Title: Chlorophyll a-b binding protein, chloroplastic (VIT_17s0000g06350), Vitis vinifera

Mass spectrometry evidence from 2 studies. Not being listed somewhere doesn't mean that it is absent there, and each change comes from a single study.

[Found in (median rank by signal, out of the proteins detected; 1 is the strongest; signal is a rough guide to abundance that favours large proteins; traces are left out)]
• young leaf (Vitis vinifera with Grapevine red blotch virus) — #58 of 2400 (1 study)
• young leaf — #65 of 2400 (1 study)
• leaf — #200 of 2900 (1 study)
• leaf (Vitis vinifera with Grapevine red blotch virus) — #210 of 3000 (1 study)
• berry mesocarp — #510 of 1400 (1 study)
• leaf petiole — #2400 of 3900 (1 study)
• leaf petiole (Vitis vinifera with Grapevine red blotch virus) — #2700 of 4000 (1 study)